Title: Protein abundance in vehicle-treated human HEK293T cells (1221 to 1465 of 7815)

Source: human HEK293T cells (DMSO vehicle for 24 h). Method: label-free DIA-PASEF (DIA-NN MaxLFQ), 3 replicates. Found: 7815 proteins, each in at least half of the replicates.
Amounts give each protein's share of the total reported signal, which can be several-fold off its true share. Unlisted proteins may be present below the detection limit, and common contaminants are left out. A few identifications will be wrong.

Caspase-3 (CASP3) [P42574]: 0.019%; Junction plakoglobin (JUP) [P14923]: 0.019%; Probable ATP-dependent RNA helicase DDX23 (DDX23) [Q9BUQ8]: 0.019%; Zinc finger protein 638 (ZNF638) [Q14966]: 0.019%; Isocitrate dehydrogenase [NAD] subunit gamma, mitochondrial (IDH3G) [P51553]: 0.019%; Ribosomal biogenesis protein LAS1L (LAS1L) [Q9Y4W2]: 0.019%; Histone-arginine methyltransferase CARM1 (CARM1) [Q86X55]: 0.019%; Ubiquitin-conjugating enzyme E2 K (UBE2K) [P61086]: 0.019%; Ubiquitin-like modifier-activating enzyme 6 (UBA6) [A0AVT1]: 0.019%; 5'-3' exonuclease PLD3 (PLD3) [Q8IV08]: 0.019%; Double-strand-break repair protein rad21 homolog (RAD21) [O60216]: 0.019%; Spliceosome associated factor 3, U4/U6 recycling protein (SART3) [Q15020]: 0.019%; Nucleolar protein 14 (NOP14) [P78316]: 0.019%; Solute carrier family 2, facilitated glucose transporter member 1 (SLC2A1) [P11166]: 0.019%; WD repeat-containing protein 3 (WDR3) [Q9UNX4]: 0.019%; High mobility group protein B2 (HMGB2) [P26583]: 0.019%; ER membrane protein complex subunit 5 (MMGT1) [Q8N4V1]: 0.019%; Small glutamine-rich tetratricopeptide repeat-containing protein alpha (SGTA) [O43765]: 0.019%; Presequence protease, mitochondrial (PITRM1) [Q5JRX3]: 0.019%; MOB kinase activator 1A (MOB1A/MOB1B) [Q9H8S9]: 0.019%; Dehydrogenase/reductase SDR family member 7B (DHRS7B) [Q6IAN0]: 0.019%; Nucleolar complex protein 3 homolog (NOC3L) [Q8WTT2]: 0.019%; NF-kappa-B-repressing factor (NKRF) [O15226]: 0.019%.
V-type proton ATPase 116 kDa subunit a 1 (ATP6V0A1) [Q93050]: 0.019%; Small ubiquitin-related modifier 1 (SUMO1) [P63165]: 0.019%; Signal recognition particle subunit SRP72 (SRP72) [O76094]: 0.019%; Polycomb protein SUZ12 (SUZ12) [Q15022]: 0.019%; Protein O-glucosyltransferase 3 (POGLUT3) [Q7Z4H8]: 0.019%; Probable ATP-dependent RNA helicase DDX56 (DDX56) [Q9NY93]: 0.018%; Etoposide-induced protein 2.4 homolog (EI24) [O14681]: 0.018%; Pre-mRNA-splicing factor 38A (PRPF38A) [Q8NAV1]: 0.018%; THO complex subunit 2 (THOC2) [Q8NI27]: 0.018%; Regulation of nuclear pre-mRNA domain-containing protein 1A (RPRD1A) [Q96P16]: 0.018%; NHL repeat-containing protein 2 (NHLRC2) [Q8NBF2]: 0.018%; CCAAT/enhancer-binding protein zeta (CEBPZ) [Q03701]: 0.018%; Nck-associated protein 1 (NCKAP1) [Q9Y2A7]: 0.018%; Eukaryotic translation elongation factor 1 epsilon-1 (EEF1E1) [O43324]: 0.018%; Nuclear receptor coactivator 5 (NCOA5) [Q9HCD5]: 0.018%; Outer mitochondrial transmembrane helix translocase (ATAD1) [Q8NBU5]: 0.018%; Porphobilinogen deaminase (HMBS) [P08397]: 0.018%; YTH domain-containing family protein 2 (YTHDF2) [Q9Y5A9]: 0.018%; Prolyl endopeptidase (PREP) [P48147]: 0.018%; Nucleolysin TIAR (TIAL1) [Q01085]: 0.018%; Putative lipid scramblase CLPTM1 (CLPTM1) [O96005]: 0.018%; CLIP-associating protein 1 (CLASP1) [Q7Z460]: 0.018%; Lanosterol synthase (LSS) [P48449]: 0.018%.
AH receptor-interacting protein (AIP) [O00170]: 0.018%; Spermatid perinuclear RNA-binding protein (STRBP) [Q96SI9]: 0.018%; Nucleophosmin (NPM1) [P06748]: 0.018%; Microsomal glutathione S-transferase 1 (MGST1) [P10620]: 0.018%; Methylmalonyl-CoA mutase, mitochondrial (MMUT) [P22033]: 0.018%; PAT complex subunit CCDC47 (CCDC47) [Q96A33]: 0.018%; Coatomer subunit zeta-1 (COPZ1) [P61923]: 0.018%; Apoptosis regulator BAX (BAX) [Q07812]: 0.018%; Casein kinase I isoform epsilon (CSNK1E) [P49674]: 0.018%; 26S proteasome non-ATPase regulatory subunit 10 (PSMD10) [O75832]: 0.018%; Signal peptidase complex catalytic subunit SEC11A (SEC11A) [P67812]: 0.018%; Mannose-P-dolichol utilization defect 1 protein (MPDU1) [O75352]: 0.018%; Cleavage and polyadenylation specificity factor subunit 1 (CPSF1) [Q10570]: 0.018%; Fragile X messenger ribonucleoprotein 1 (FMR1) [Q06787]: 0.018%; Tetratricopeptide repeat protein 4 (TTC4) [O95801]: 0.018%; PHD finger-like domain-containing protein 5A (PHF5A) [Q7RTV0]: 0.018%; ADP-ribosylation factor-like protein 6-interacting protein 1 (ARL6IP1) [Q15041]: 0.018%; Xaa-Pro aminopeptidase 3 (XPNPEP3) [Q9NQH7]: 0.018%; DnaJ homolog subfamily A member 3, mitochondrial (DNAJA3) [Q96EY1]: 0.018%; Large ribosomal subunit protein mL37 (MRPL37) [Q9BZE1]: 0.018%; Serine/threonine-protein kinase VRK1 (VRK1) [Q99986]: 0.018%; Mothers against decapentaplegic homolog 5 (SMAD5) [Q99717]: 0.018%; Eukaryotic translation initiation factor 4B (EIF4B) [P23588]: 0.018%.
Nucleolar complex protein 4 homolog (NOC4L) [Q9BVI4]: 0.018%; Pseudouridylate synthase 7 homolog (PUS7) [Q96PZ0]: 0.018%; Thioredoxin-related transmembrane protein 1 (TMX1) [Q9H3N1]: 0.018%; Tubulin beta-3 chain (TUBB3) [Q13509]: 0.018%; TBC1 domain family member 15 (TBC1D15) [Q8TC07]: 0.018%; Vitamin K epoxide reductase complex subunit 1 (VKORC1) [Q9BQB6]: 0.018%; Enoyl-CoA delta isomerase 2 (ECI2) [O75521]: 0.018%; Exosome complex component 10 (EXOSC10) [Q01780]: 0.018%; Translation initiation factor eIF2B subunit epsilon (EIF2B5) [Q13144]: 0.018%; Tubulin-specific chaperone E (TBCE) [Q15813]: 0.018%; U3 small nucleolar RNA-associated protein 4 homolog (UTP4) [Q969X6]: 0.018%; Moesin (MSN) [P26038]: 0.018%; Plasma membrane calcium-transporting ATPase 4 (ATP2B4) [P23634]: 0.018%; UMP-CMP kinase (CMPK1) [P30085]: 0.018%; Lysophosphatidylcholine acyltransferase 1 (LPCAT1) [Q8NF37]: 0.018%; Protein SGT1 homolog (SUGT1) [Q9Y2Z0]: 0.018%; Endophilin-B1 (SH3GLB1) [Q9Y371]: 0.018%; Elongator complex protein 3 (ELP3) [Q9H9T3]: 0.018%; Nucleoporin NUP188 (NUP188) [Q5SRE5]: 0.018%; Rho GTPase-activating protein 17 (ARHGAP17) [Q68EM7]: 0.018%; Cyclin-dependent kinase 1 (CDK1) [P06493]: 0.018%; V-type proton ATPase subunit E 1 (ATP6V1E1) [P36543]: 0.018%; Microtubule-associated protein 1B (MAP1B) [P46821]: 0.018%.
Prostaglandin E synthase 2 (PTGES2) [Q9H7Z7]: 0.018%; Large ribosomal subunit protein bL21m (MRPL21) [Q7Z2W9]: 0.018%; DNA-directed RNA polymerase II subunit RPB7 (POLR2G) [P62487]: 0.017%; Pre-mRNA-splicing factor RBM22 (RBM22) [Q9NW64]: 0.017%; Cytoplasmic FMR1-interacting protein 1 (CYFIP1) [Q7L576]: 0.017%; Ubiquitin carboxyl-terminal hydrolase 9X (USP9X) [Q93008]: 0.017%; CCHC-type zinc finger nucleic acid binding protein (CNBP) [P62633]: 0.017%; U3 small nucleolar RNA-associated protein 18 homolog (UTP18) [Q9Y5J1]: 0.017%; Glutaminase kidney isoform, mitochondrial (GLS) [O94925]: 0.017%; NAD kinase 2, mitochondrial (NADK2) [Q4G0N4]: 0.017%; Splicing factor U2AF 35 kDa subunit (U2AF1) [Q01081]: 0.017%; Large ribosomal subunit protein uL13m (MRPL13) [Q9BYD1]: 0.017%; Cullin-1 (CUL1) [Q13616]: 0.017%; DNA mismatch repair protein Msh2 (MSH2) [P43246]: 0.017%; Signal recognition particle subunit SRP54 (SRP54) [P61011]: 0.017%; Hsc70-interacting protein (ST13) [P50502]: 0.017%; Coatomer subunit gamma-1 (COPG1) [Q9Y678]: 0.017%; Kynurenine--oxoglutarate transaminase 3 (KYAT3) [Q6YP21]: 0.017%; Succinate dehydrogenase cytochrome b560 subunit, mitochondrial (SDHC) [Q99643]: 0.017%; Importin-8 (IPO8) [O15397]: 0.017%; Chromodomain-helicase-DNA-binding protein 1-like (CHD1L) [Q86WJ1]: 0.017%; Peptidyl-prolyl cis-trans isomerase NIMA-interacting 1 (PIN1) [Q13526]: 0.017%; Serine hydrolase BPHL (BPHL) [Q86WA6]: 0.017%.
Exosome complex component RRP4 (EXOSC2) [Q13868]: 0.017%; Signal peptidase complex subunit 3 (SPCS3) [P61009]: 0.017%; BRO1 domain-containing protein BROX (BROX) [Q5VW32]: 0.017%; COP9 signalosome complex subunit 1 (GPS1) [Q13098]: 0.017%; Ubiquitin-fold modifier-conjugating enzyme 1 (UFC1) [Q9Y3C8]: 0.017%; Heat shock 70 kDa protein 14 (HSPA14) [Q0VDF9]: 0.017%; Large ribosomal subunit protein mL44 (MRPL44) [Q9H9J2]: 0.017%; EH domain-containing protein 1 (EHD1) [Q9H4M9]: 0.017%; Enoyl-[acyl-carrier-protein] reductase, mitochondrial (MECR) [Q9BV79]: 0.017%; Procollagen-lysine,2-oxoglutarate 5-dioxygenase 1 (PLOD1) [Q02809]: 0.017%; Exosome complex component RRP41 (EXOSC4) [Q9NPD3]: 0.017%; SUMO-activating enzyme subunit 1 (SAE1) [Q9UBE0]: 0.017%; GDP-mannose 4,6 dehydratase (GMDS) [O60547]: 0.017%; T-complex protein 1 subunit zeta-2 (CCT6B) [Q92526]: 0.017%, detected in 2 of 3; Clathrin heavy chain 2 (CLTCL1) [P53675]: 0.017%; Fatty acid-binding protein 5 (FABP5) [Q01469]: 0.017%; Cleavage stimulation factor subunit 3 (CSTF3) [Q12996]: 0.017%; N-alpha-acetyltransferase 25, NatB auxiliary subunit (NAA25) [Q14CX7]: 0.017%; Coilin (COIL) [P38432]: 0.017%; RNA-binding protein 28 (RBM28) [Q9NW13]: 0.017%; Zinc finger CCCH domain-containing protein 15 (ZC3H15) [Q8WU90]: 0.017%; Nuclear pore complex protein Nup107 (NUP107) [P57740]: 0.017%; Large ribosomal subunit protein uL15m (MRPL15) [Q9P015]: 0.017%.
Protein THEM6 (THEM6) [Q8WUY1]: 0.017%; Rab3 GTPase-activating protein non-catalytic subunit (RAB3GAP2) [Q9H2M9]: 0.017%; Glutathione S-transferase Mu 2 (GSTM2) [P28161]: 0.017%; Damage-control phosphatase ARMT1 (ARMT1) [Q9H993]: 0.017%; Chromatin assembly factor 1 subunit B (CHAF1B) [Q13112]: 0.017%; ADP-ribosylation factor-like protein 8B (ARL8B) [Q9NVJ2]: 0.017%; Glutamine--fructose-6-phosphate aminotransferase [isomerizing] 1 (GFPT1) [Q06210]: 0.017%; Tubulin gamma-1 chain (TUBG1) [P23258]: 0.017%; Vacuolar protein sorting-associated protein 29 (VPS29) [Q9UBQ0]: 0.017%; U4/U6.U5 tri-snRNP-associated protein 1 (SART1) [O43290]: 0.017%; Glucosamine-6-phosphate deaminase 1 (GNPDA1) [P46926]: 0.017%; Zinc finger CCHC domain-containing protein 8 (ZCCHC8) [Q6NZY4]: 0.017%; ATP-dependent RNA helicase DDX54 (DDX54) [Q8TDD1]: 0.017%; N-terminal Xaa-Pro-Lys N-methyltransferase 1 (NTMT1) [Q9BV86]: 0.017%; CDGSH iron-sulfur domain-containing protein 2 (CISD2) [Q8N5K1]: 0.016%; Sentrin-specific protease 3 (SENP3) [Q9H4L4]: 0.016%; Superkiller complex protein 8 (SKIC8) [Q9GZS3]: 0.016%; ATP-dependent RNA helicase DDX42 (DDX42) [Q86XP3]: 0.016%; Elongin-C (ELOC) [Q15369]: 0.016%; Serine/threonine-protein phosphatase 2A activator (PTPA) [Q15257]: 0.016%; ADP-ribosylation factor 3 (ARF3) [P61204]: 0.016%; Protein FAM98B (FAM98B) [Q52LJ0]: 0.016%; Mitochondrial-processing peptidase subunit beta (PMPCB) [O75439]: 0.016%.
Bystin (BYSL) [Q13895]: 0.016%; Translation initiation factor eIF2B subunit alpha (EIF2B1) [Q14232]: 0.016%; Thioredoxin-like protein 1 (TXNL1) [O43396]: 0.016%; Reticulon-3 (RTN3) [O95197]: 0.016%; Probable ATP-dependent RNA helicase DHX37 (DHX37) [Q8IY37]: 0.016%; 3'(2'),5'-bisphosphate nucleotidase 1 (BPNT1) [O95861]: 0.016%; Branched-chain-amino-acid aminotransferase, mitochondrial (BCAT2) [O15382]: 0.016%; Myelin expression factor 2 (MYEF2) [Q9P2K5]: 0.016%; Mitochondrial import inner membrane translocase subunit Tim22 (TIMM22) [Q9Y584]: 0.016%; General transcription factor 3C polypeptide 4 (GTF3C4) [Q9UKN8]: 0.016%; Replication factor C subunit 4 (RFC4) [P35249]: 0.016%; Ribosomal protein S6 kinase alpha-3 (RPS6KA3) [P51812]: 0.016%; E3 ubiquitin-protein ligase makorin-2 (MKRN2) [Q9H000]: 0.016%; PEST proteolytic signal-containing nuclear protein (PCNP) [Q8WW12]: 0.016%; Ubiquitin-conjugating enzyme E2 E1 (UBE2E1/UBE2E3/UBE2E2) [P51965]: 0.016%; Splicing factor 45 (RBM17) [Q96I25]: 0.016%; Annexin A11 (ANXA11) [P50995]: 0.016%; Cysteine--tRNA ligase, cytoplasmic (CARS1) [P49589]: 0.016%; eIF5-mimic protein 2 (BZW1) [Q7L1Q6]: 0.016%; Gem-associated protein 4 (GEMIN4) [P57678]: 0.016%; EH domain-containing protein 4 (EHD4) [Q9H223]: 0.016%; General transcription factor 3C polypeptide 2 (GTF3C2) [Q8WUA4]: 0.016%; NEDD8-activating enzyme E1 catalytic subunit (UBA3) [Q8TBC4]: 0.016%.
Cytoskeleton-associated protein 5 (CKAP5) [Q14008]: 0.016%; Transmembrane emp24 domain-containing protein 2 (TMED2) [Q15363]: 0.016%; RNA-binding protein 25 (RBM25) [P49756]: 0.016%; Thioredoxin domain-containing protein 17 (TXNDC17) [Q9BRA2]: 0.016%; Peptidyl-prolyl cis-trans isomerase G (PPIG) [Q13427]: 0.016%; Cathepsin B (CTSB) [P07858]: 0.016%; Proteasome assembly chaperone 3 (PSMG3) [Q9BT73]: 0.016%; Large ribosomal subunit protein uL24m (MRPL24) [Q96A35]: 0.016%; Syntenin-1 (SDCBP) [O00560]: 0.016%; F-box-like/WD repeat-containing protein TBL1XR1 (TBL1XR1) [Q9BZK7]: 0.016%; Nuclear transcription factor Y subunit beta (NFYB) [P25208]: 0.016%; CYFIP-related Rac1 interactor B (CYRIB) [Q9NUQ9]: 0.016%; Ribosome-binding protein 1 (RRBP1) [Q9P2E9]: 0.016%; Casein kinase II subunit alpha' (CSNK2A2) [P19784]: 0.016%; Methionine aminopeptidase 1 (METAP1) [P53582]: 0.016%; Deoxynucleoside triphosphate triphosphohydrolase SAMHD1 (SAMHD1) [Q9Y3Z3]: 0.016%; Transcription elongation regulator 1 (TCERG1) [O14776]: 0.016%; Cysteine and glycine-rich protein 2 (CSRP2) [Q16527]: 0.016%; Casein kinase II subunit beta (CSNK2B) [P67870]: 0.016%; Phosphoribosyl pyrophosphate synthase-associated protein 2 (PRPSAP2) [O60256]: 0.016%; Cullin-4B (CUL4B) [Q13620]: 0.016%; Threonine--tRNA ligase, mitochondrial (TARS2) [Q9BW92]: 0.016%; 3-ketoacyl-CoA thiolase, mitochondrial (ACAA2) [P42765]: 0.016%.
DNA-3-methyladenine glycosylase (MPG) [P29372]: 0.016%; Bifunctional 3'-phosphoadenosine 5'-phosphosulfate synthase 2 (PAPSS2) [O95340]: 0.016%; SEC23-interacting protein (SEC23IP) [Q9Y6Y8]: 0.016%; Nucleolar GTP-binding protein 2 (GNL2) [Q13823]: 0.016%; Derlin-1 (DERL1) [Q9BUN8]: 0.016%; Protein AATF (AATF) [Q9NY61]: 0.016%; Metaxin-2 (MTX2) [O75431]: 0.016%; Protein HGH1 homolog (HGH1) [Q9BTY7]: 0.016%; Core histone macro-H2A.2 (MACROH2A2) [Q9P0M6]: 0.016%; UDP-glucose 6-dehydrogenase (UGDH) [O60701]: 0.016%; Endoplasmic reticulum resident protein 44 (ERP44) [Q9BS26]: 0.016%; Small ribosomal subunit protein bS16m (MRPS16) [Q9Y3D3]: 0.016%; Muscleblind-like protein 3 (MBNL3) [Q9NUK0]: 0.016%; DNA fragmentation factor subunit alpha (DFFA) [O00273]: 0.016%; Regulator of nonsense transcripts 3B (UPF3B) [Q9BZI7]: 0.016%; DnaJ homolog subfamily B member 11 (DNAJB11) [Q9UBS4]: 0.016%; Stearoyl-CoA desaturase (SCD) [O00767]: 0.016%; Nuclear pore glycoprotein p62 (NUP62) [P37198]: 0.016%; Sorting nexin-6 (SNX6) [Q9UNH7]: 0.016%; Pseudouridylate synthase 1 homolog (PUS1) [Q9Y606]: 0.016%; Cytotoxic granule associated RNA binding protein TIA1 (TIA1) [P31483]: 0.016%; ELMO domain-containing protein 2 (ELMOD2) [Q8IZ81]: 0.016%; Cytochrome c oxidase subunit 1 (MT-CO1) [P00395]: 0.015%.
NADH dehydrogenase [ubiquinone] 1 alpha subcomplex subunit 12 (NDUFA12) [Q9UI09]: 0.015%; Nardilysin (NRDC) [O43847]: 0.015%; Platelet-activating factor acetylhydrolase IB subunit beta (PAFAH1B1) [P43034]: 0.015%; Dihydrofolate reductase (DHFR) [P00374]: 0.015%; General transcription factor 3C polypeptide 1 (GTF3C1) [Q12789]: 0.015%; 14-3-3 protein eta (YWHAH) [Q04917]: 0.015%; Tyrosine-protein kinase BAZ1B (BAZ1B) [Q9UIG0]: 0.015%; DNA-directed RNA polymerase II subunit RPB2 (POLR2B) [P30876]: 0.015%; Dimethyladenosine transferase (DIMT1) [Q9UNQ2]: 0.015%; Kinectin (KTN1) [Q86UP2]: 0.015%; Vacuolar protein sorting-associated protein VTA1 homolog (VTA1) [Q9NP79]: 0.015%; Unconventional myosin-Ic (MYO1C) [O00159]: 0.015%; Enhancer of mRNA-decapping protein 4 (EDC4) [Q6P2E9]: 0.015%; Protein wntless homolog (WLS) [Q5T9L3]: 0.015%; Thioredoxin-related transmembrane protein 2 (TMX2) [Q9Y320]: 0.015%.